**DG 22:2_22:2**

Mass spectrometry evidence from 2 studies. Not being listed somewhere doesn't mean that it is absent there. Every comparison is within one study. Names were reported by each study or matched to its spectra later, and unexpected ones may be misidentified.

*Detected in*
liver (Mus musculus) [1 study]
liver tumor (Mus musculus) [1 study]

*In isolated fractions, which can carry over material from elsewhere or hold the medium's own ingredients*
SH-SY5Y cells, endolysosomes (Homo sapiens) [1 study]